# CHMP4C – Charged multivesicular body protein 4C in Sus scrofa

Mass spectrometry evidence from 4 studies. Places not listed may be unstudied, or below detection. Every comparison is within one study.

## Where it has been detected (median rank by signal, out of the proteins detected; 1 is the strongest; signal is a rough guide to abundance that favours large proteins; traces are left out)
ileum; #1500 of 3300 (1 study)
cecum; #1700 of 3500 (1 study)
stomach pylorus; #1800 of 3000 (1 study)
duodenum; #2000 of 3500 (1 study)
distal colon; #2100 of 3200 (1 study)
proximal colon; #2200 of 3500 (1 study)
pancreas; #3200 of 6500 (2 studies, 3100 to 3300)
anterior pituitary cells; #3900 of 6400 (1 study)